# NACHT, LRR and PYD domains-containing protein 5 (NLRP5), Homo sapiens [P59047]

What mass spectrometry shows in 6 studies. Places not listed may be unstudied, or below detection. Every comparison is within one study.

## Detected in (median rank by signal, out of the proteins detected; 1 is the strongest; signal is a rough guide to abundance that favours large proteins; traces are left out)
• oocytes [no. 3 of 1900 (1 study)]
• 2-cell embryo [no. 11 of 6100 (1 study)]
• germinal vesicle oocytes [no. 15 of 6000 (1 study)]
• blastocyst [no. 29 of 5800 (1 study)]
• embryo [no. 560 of 1200 (1 study)]
• saliva [no. 590 of 1000 (1 study)]
• testis [no. 1200 of 2000 (1 study)]

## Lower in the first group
• JPH203 vs untreated [human MIA PaCa-2 pancreatic cancer cells]: 1.7× (n=3)
• Sertoli cell only syndrome vs obstructive azoospermia with normal spermatogenesis [formalin-fixed paraffin-embedded testis biopsies from men with azoospermia]: 2.1× (n=9)